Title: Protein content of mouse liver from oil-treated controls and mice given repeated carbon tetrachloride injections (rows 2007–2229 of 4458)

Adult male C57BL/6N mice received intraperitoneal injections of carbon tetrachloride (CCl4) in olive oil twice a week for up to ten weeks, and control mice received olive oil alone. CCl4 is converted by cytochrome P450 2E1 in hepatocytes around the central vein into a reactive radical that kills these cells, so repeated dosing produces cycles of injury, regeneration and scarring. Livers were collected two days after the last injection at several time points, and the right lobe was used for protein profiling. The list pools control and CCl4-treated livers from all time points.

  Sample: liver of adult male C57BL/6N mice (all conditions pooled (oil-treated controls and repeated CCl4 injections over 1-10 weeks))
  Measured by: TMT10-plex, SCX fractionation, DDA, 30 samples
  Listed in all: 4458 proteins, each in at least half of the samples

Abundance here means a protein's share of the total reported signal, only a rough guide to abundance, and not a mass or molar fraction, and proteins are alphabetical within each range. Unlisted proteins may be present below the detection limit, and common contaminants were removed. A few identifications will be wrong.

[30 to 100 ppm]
gene	accession	protein_name
Abcd2	Q61285	ATP-binding cassette sub-family D member 2
Abcf3	Q8K268	ATP-binding cassette sub-family F member 3
Abraxas2	Q3TCJ1	BRISC complex subunit Abraxas 2
Acbd3	Q8BMP6	Golgi resident protein GCP60
Acp6	Q8BP40	Lysophosphatidic acid phosphatase type 6
Add1	Q9QYC0	Alpha-adducin
Adrm1	Q9JKV1	Proteasomal ubiquitin receptor ADRM1
Afm	O89020	Afamin
Afmid	Q8K4H1	Kynurenine formamidase
Agt	P11859	Angiotensinogen
Ankfy1	Q810B6	Rabankyrin-5
Aprt	P08030	Adenine phosphoribosyltransferase
Arih1	Q9Z1K5	E3 ubiquitin-protein ligase ARIH1
Arrb1	Q8BWG8	Beta-arrestin-1
Asgr2	P24721	Asialoglycoprotein receptor 2
Atp6v1e1	P50518	V-type proton ATPase subunit E 1
Babam2	Q8K3W0	BRISC and BRCA1-A complex member 2
Bag6	Q9Z1R2	Large proline-rich protein BAG6
Baz1b	Q9Z277	Tyrosine-protein kinase BAZ1B
Bola1	Q9D8S9	BolA-like protein 1
Cab39	Q06138	Calcium-binding protein 39
Cd302	Q9DCG2	CD302 antigen
Chkb	O55229	Choline/ethanolamine kinase
Ciao1	Q99KN2	Probable cytosolic iron-sulfur protein assembly protein CIAO1
Ciapin1	Q8WTY4	Anamorsin
Cisd3	B1AR13	CDGSH iron-sulfur domain-containing protein 3, mitochondrial
Ckap5	A2AGT5	Cytoskeleton-associated protein 5
Clcc1	Q99LI2	Chloride channel CLIC-like protein 1
Clta	O08585	Clathrin light chain A
Commd3	Q63829	COMM domain-containing protein 3
Cox20	Q9D7J4	Cytochrome c oxidase assembly protein COX20, mitochondrial
Csnk2a2	O54833	Casein kinase II subunit alpha'
Ctsf	Q9R013	Cathepsin F
Cul5	Q9D5V5	Cullin-5
Cyp7a1	Q64505	Cytochrome P450 7A1
Cyp7b1	Q60991	Cytochrome P450 7B1
Dap3	Q9ER88	Small ribosomal subunit protein mS29
Dcun1d1	Q9QZ73	DCN1-like protein 1
Ddx39a	Q8VDW0	ATP-dependent RNA helicase DDX39A
Dhrs7	Q9CXR1	Dehydrogenase/reductase SDR family member 7
Dmd	P11531	Dystrophin
Dnajc1	Q61712	DnaJ homolog subfamily C member 1
Ears2	Q9CXJ1	Nondiscriminating glutamyl-tRNA synthetase EARS2, mitochondrial
Ecsit	Q9QZH6	Evolutionarily conserved signaling intermediate in Toll pathway, mitochondrial
Eif1	P48024	Eukaryotic translation initiation factor 1
Eif2d	Q61211	Eukaryotic translation initiation factor 2D
Elac2	Q80Y81	Zinc phosphodiesterase ELAC protein 2
Emc10	Q3TAS6	ER membrane protein complex subunit 10
Epn1	Q80VP1	Epsin-1
Ergic1	Q9DC16	Endoplasmic reticulum-Golgi intermediate compartment protein 1
Erh	P84089	Enhancer of rudimentary homolog
Esyt2	Q3TZZ7	Extended synaptotagmin-2
Fam114a1	Q9D281	Protein Noxp20
Fam162a	Q9D6U8	Protein FAM162A
Fam91a1	Q3UVG3	Protein FAM91A1
Fcho2	Q3UQN2	F-BAR domain only protein 2
Flot2	Q60634	Flotillin-2
Fscn1	Q61553	Fascin
Fundc2	Q9D6K8	FUN14 domain-containing protein 2
Fyco1	Q8VDC1	FYVE and coiled-coil domain-containing protein 1
Galk2	Q68FH4	N-acetylgalactosamine kinase
Gch1	Q05915	GTP cyclohydrolase 1
Gmppa	Q922H4	Mannose-1-phosphate guanylyltransferase regulatory subunit alpha
Golga3	P55937	Golgin subfamily A member 3
Golim4	Q8BXA1	Golgi integral membrane protein 4
Golph3	Q9CRA5	Golgi phosphoprotein 3
Gopc	Q8BH60	Golgi-associated PDZ and coiled-coil motif-containing protein
Gosr2	O35166	Golgi SNAP receptor complex member 2
Grb2	Q60631	Growth factor receptor-bound protein 2
Gsk3b	Q9WV60	Glycogen synthase kinase-3 beta
Gtf2f1	Q3THK3	General transcription factor IIF subunit 1
Gtpbp1	O08582	GTP-binding protein 1
Hcfc1	Q61191	Host cell factor 1
Hdhd2	Q3UGR5	Haloacid dehalogenase-like hydrolase domain-containing protein 2
Hdhd3	Q9CYW4	Haloacid dehalogenase-like hydrolase domain-containing protein 3
Hectd1	Q69ZR2	E3 ubiquitin-protein ligase HECTD1
Helz2	E9QAM5	3'-5' exoribonuclease HELZ2
Hexa	P29416	Beta-hexosaminidase subunit alpha
Hk2	O08528	Hexokinase-2
Hmgb2	P30681	High mobility group protein B2
Hpgd	Q8VCC1	15-hydroxyprostaglandin dehydrogenase [NAD(+)]
Hs1bp3	Q3TC93	HCLS1-binding protein 3
Ifi35	Q9D8C4	Interferon-induced 35 kDa protein homolog
Ist1	Q9CX00	IST1 homolog
Itpr2	Q9Z329	Inositol 1,4,5-trisphosphate-gated calcium channel ITPR2
Kif1b	Q60575	Kinesin-like protein KIF1B
Klkb1	P26262	Plasma kallikrein
Kpna4	O35343	Importin subunit alpha-3
L3hypdh	Q9CXA2	Trans-L-3-hydroxyproline dehydratase
Larp4b	Q6A0A2	La-related protein 4B
Lgals3bp	Q07797	Galectin-3-binding protein
Lipa	Q9Z0M5	Lysosomal acid lipase/cholesteryl ester hydrolase
Lyn	P25911	Tyrosine-protein kinase Lyn
Macrod1	Q922B1	ADP-ribose glycohydrolase MACROD1
Magohb/Magoh	Q9CQL1	Protein mago nashi homolog 2
Man1a1	P45700	Mannosyl-oligosaccharide 1,2-alpha-mannosidase IA
Map2k1	P31938	Dual specificity mitogen-activated protein kinase kinase 1
Map2k4	P47809	Dual specificity mitogen-activated protein kinase kinase 4
Mapre1	Q61166	Microtubule-associated protein RP/EB family member 1
Mat2b	Q99LB6	Methionine adenosyltransferase 2 subunit beta
Mboat7	Q8CHK3	Membrane-bound acylglycerophosphatidylinositol O-acyltransferase MBOAT7
Mcm2	P97310	DNA replication licensing factor MCM2
Mcm3	P25206	DNA replication licensing factor MCM3
Mgll	O35678	Monoglyceride lipase
Mmaa	Q8C7H1	Methylmalonic aciduria type A homolog, mitochondrial
Mob1a/Mob1b	Q921Y0	MOB kinase activator 1A
Mpc2	Q9D023	Mitochondrial pyruvate carrier 2
Mrpl1	Q99N96	Large ribosomal subunit protein uL1m
Mrps7	Q80X85	Small ribosomal subunit protein uS7m
Mt2	P02798	Metallothionein-2
Mtx2	O88441	Metaxin-2
Mup3/Mup4	P04939	Major urinary protein 3
Mvk	Q9R008	Mevalonate kinase
Myo1d	Q5SYD0	Unconventional myosin-Id
Naa50	Q6PGB6	N-alpha-acetyltransferase 50
Ncln	Q8VCM8	BOS complex subunit NCLN
Ndufa5	Q9CPP6	NADH dehydrogenase [ubiquinone] 1 alpha subcomplex subunit 5
Ndufab1	Q9CR21	Acyl carrier protein, mitochondrial
Ndufaf4	Q9D1H6	NADH dehydrogenase [ubiquinone] 1 alpha subcomplex assembly factor 4
Nedd8	P29595	Ubiquitin-like protein NEDD8
Nek7	Q9ES74	Serine/threonine-protein kinase Nek7
Nfu1	Q9QZ23	NFU1 iron-sulfur cluster scaffold homolog, mitochondrial
Ngly1	Q9JI78	Peptide-N(4)-(N-acetyl-beta-glucosaminyl)asparagine amidase
Nif3l1	Q9EQ80	NIF3-like protein 1
Nmral1	Q8K2T1	NmrA-like family domain-containing protein 1
Npc1	O35604	NPC intracellular cholesterol transporter 1
Nup214	Q80U93	Nuclear pore complex protein Nup214
Ociad2	Q9D8W7	OCIA domain-containing protein 2
Ogt	Q8CGY8	UDP-N-acetylglucosamine--peptide N-acetylglucosaminyltransferase 110 kDa subunit
Osbpl1a	Q91XL9	Oxysterol-binding protein-related protein 1
Oxct1	Q9D0K2	Succinyl-CoA:3-ketoacid coenzyme A transferase 1, mitochondrial
Oxnad1	Q8VE38	Oxidoreductase NAD-binding domain-containing protein 1
P10404	P10404	MLV-related proviral Env polyprotein
Pak2	Q8CIN4	Serine/threonine-protein kinase PAK 2
Palmd	Q9JHU2	Palmdelphin
Pck2	Q8BH04	Phosphoenolpyruvate carboxykinase [GTP], mitochondrial
Pcmt1	P23506	Protein-L-isoaspartate(D-aspartate) O-methyltransferase
Pcyt1a	P49586	Choline-phosphate cytidylyltransferase A
Pex3	Q9QXY9	Peroxisomal biogenesis factor 3
Pgam2	O70250	Phosphoglycerate mutase 2
Phgdh	Q61753	D-3-phosphoglycerate dehydrogenase
Pip4k2b	Q80XI4	Phosphatidylinositol 5-phosphate 4-kinase type-2 beta
Pla2g15	Q8VEB4	Lysosomal phospholipase A and acyltransferase
Pld4	Q8BG07	5'-3' exonuclease PLD4
Poldip2	Q91VA6	Polymerase delta-interacting protein 2
Ppm1f	Q8CGA0	Protein phosphatase 1F
Ppox	P51175	Protoporphyrinogen oxidase
Ppp2r2a	Q6P1F6	Serine/threonine-protein phosphatase 2A 55 kDa regulatory subunit B alpha isoform
Ppp2r5a	Q6PD03	Serine/threonine-protein phosphatase 2A 56 kDa regulatory subunit alpha isoform
Ppp2r5e	Q61151	Serine/threonine-protein phosphatase 2A 56 kDa regulatory subunit epsilon isoform
Prpf40a	Q9R1C7	Pre-mRNA-processing factor 40 homolog A
Psmb7	P70195	Proteasome subunit beta type-7
Psmd9	Q9CR00	26S proteasome non-ATPase regulatory subunit 9
Psmg2	Q9EST4	Proteasome assembly chaperone 2
Ptbp3	Q8BHD7	Polypyrimidine tract-binding protein 3
Ptgr1	Q91YR9	Prostaglandin reductase 1
Ptpa	P58389	Serine/threonine-protein phosphatase 2A activator
Ptrh2	Q8R2Y8	Peptidyl-tRNA hydrolase 2, mitochondrial
Pvalb	P32848	Parvalbumin alpha
Pycard	Q9EPB4	Apoptosis-associated speck-like protein containing a CARD
Q8VE95	Q8VE95	UPF0598 protein C8orf82 homolog
Rbm25	B2RY56	RNA-binding protein 25
Rcc2	Q8BK67	Protein RCC2
Rrm1	P07742	Ribonucleoside-diphosphate reductase large subunit
Rtn4ip1	Q924D0	NAD(P)H oxidoreductase RTN4IP1, mitochondrial
S100a11	P50543	Protein S100-A11
S100a9	P31725	Protein S100-A9
Sarnp	Q9D1J3	SAP domain-containing ribonucleoprotein
Sart3	Q9JLI8	Spliceosome associated factor 3, U4/U6 recycling protein
Sec11a	Q9R0P6	Signal peptidase complex catalytic subunit SEC11A
Serpind1	P49182	Heparin cofactor 2
Sh3bgrl3	Q91VW3	SH3 domain-binding glutamic acid-rich-like protein 3
Slc25a46	Q9CQS4	Mitochondrial outer membrane protein SLC25A46
Slc39a14	Q75N73	Metal cation symporter ZIP14
Slco1a1	Q9QXZ6	Solute carrier organic anion transporter family member 1A1
Sltm	Q8CH25	SAFB-like transcription modulator
Snap23	O09044	Synaptosomal-associated protein 23
Snrpb2	Q9CQI7	U2 small nuclear ribonucleoprotein B''
Snx4	Q91YJ2	Sorting nexin-4
Snx9	Q91VH2	Sorting nexin-9
Son	Q9QX47	Protein SON
Spcs1	Q9D958	Signal peptidase complex subunit 1
Srp14	P16254	Signal recognition particle 14 kDa protein
Stab2	Q8R4U0	Stabilin-2
Stag1/Stag2	Q9D3E6	Cohesin subunit SA-1
Stat5a	P42230	Signal transducer and activator of transcription 5A
Sts	P50427	Steryl-sulfatase
Stub1	Q9WUD1	E3 ubiquitin-protein ligase CHIP
Sult1b1	Q9QWG7	Sulfotransferase 1B1
Supt16h	Q920B9	FACT complex subunit SPT16
Taco1	Q8K0Z7	Translational activator of cytochrome c oxidase 1
Taok3	Q8BYC6	Serine/threonine-protein kinase TAO3
Tbc1d8b	A3KGB4	TBC1 domain family member 8B
Tfrc	Q62351	Transferrin receptor protein 1
Timmdc1	Q8BUY5	Complex I assembly factor TIMMDC1, mitochondrial
Tm9sf2	P58021	Transmembrane 9 superfamily member 2
Tm9sf4	Q8BH24	Transmembrane 9 superfamily member 4
Tmed4	Q8R1V4	Transmembrane emp24 domain-containing protein 4
Tmed5	Q9CXE7	Transmembrane emp24 domain-containing protein 5
Tmem19	Q91W52	Transmembrane protein 19
Tmem30a	Q8VEK0	Cell cycle control protein 50A
Tnc	Q80YX1	Tenascin
Tollip	Q9QZ06	Toll-interacting protein
Tom1	O88746	Target of Myb1 membrane trafficking protein
Tomm34	Q9CYG7	Mitochondrial import receptor subunit TOM34
Tpd52	Q62393	Tumor protein D52
Tpk1	Q9R0M5	Thiamine pyrophosphokinase 1
Tra2b	P62996	Transformer-2 protein homolog beta
Trmt112	Q9DCG9	Multifunctional methyltransferase subunit TRM112-like protein
Txn2	P97493	Thioredoxin, mitochondrial
U2af1	Q9D883	Splicing factor U2AF 35 kDa subunit
U2af2	P26369	Splicing factor U2AF 65 kDa subunit
Ube3a	O08759	Ubiquitin-protein ligase E3A
Ufc1	Q9CR09	Ubiquitin-fold modifier-conjugating enzyme 1
Ufd1	P70362	Ubiquitin recognition factor in ER-associated degradation protein 1
Ufm1	P61961	Ubiquitin-fold modifier 1
Umps	P13439	Uridine 5'-monophosphate synthase
Urad	Q283N4	2-oxo-4-hydroxy-4-carboxy-5-ureidoimidazoline decarboxylase
Vac14	Q80WQ2	Protein VAC14 homolog
Vti1b	O88384	Vesicle transport through interaction with t-SNAREs homolog 1B
Washc2	Q6PGL7	WASH complex subunit 2
Wdr11	Q8K1X1	WD repeat-containing protein 11
Zyx	Q62523	Zyxin